Title: waaP – Lipopolysaccharide core heptose(I) kinase WaaP in Escherichia coli [P25741]

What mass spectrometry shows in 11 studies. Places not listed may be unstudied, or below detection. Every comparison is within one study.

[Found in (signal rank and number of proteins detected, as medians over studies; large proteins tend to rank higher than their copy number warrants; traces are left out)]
- biofilm; #1200 of 2500 (1 study)
- cultured cells (Escherichia coli with Escherichia virus T7); #1300 of 2700 (1 study)
- cultured cells; #1400 of 2300 (6 studies, 1100 to 1900)

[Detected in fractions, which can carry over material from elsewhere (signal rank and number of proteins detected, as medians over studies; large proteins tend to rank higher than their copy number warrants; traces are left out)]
- cultured cells, membrane vesicles, gradient fraction 2; #160 of 760 (1 study)
- cultured cells, membrane vesicles, gradient fraction 4; #280 of 2000 (1 study)
- cultured cells, membrane vesicles, gradient fraction 3; #260 of 1600 (1 study)
- cultured cells, membrane vesicles, gradient fraction 5; #340 of 2000 (1 study)
- cultured cells, membrane vesicles, gradient fraction 6; #420 of 2000 (1 study)
- cultured cells, membranes; #480 of 2000 (1 study)
- cultured cells, membrane vesicles, gradient fraction 7; #520 of 2000 (1 study)
- cultured cells, membrane vesicles, gradient fraction 11; #540 of 1900 (1 study)

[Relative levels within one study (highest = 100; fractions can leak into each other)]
- fractions of cultured cells: membrane vesicles, gradient fraction 4 100, membrane vesicles, gradient fraction 3 93, membrane vesicles, gradient fraction 2 81, membrane vesicles, gradient fraction 5 74, down to membrane vesicles 30

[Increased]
- 90 min outgrowth vs stationary phase (0 min) — Escherichia coli K-12 cells growing in LB — 3.5-fold (n=2)
- sdsR deletion vs wild type — Escherichia coli K-12 MG1655 cells grown in Gutnick minimal medium and nitrogen-starved for 24 h — 1.3-fold (n=3)
- 5x rnpA49 amplification vs rnpA49 parent, both at 40 C — Escherichia coli K-12 MG1655 cultures — 1.5-fold (n=2)
- Resc4 expression vs natural metC expression — soluble fraction of E. coli delta metC cells grown in minimal medium to stationary phase — quantified only in Resc4 soluble (n=3)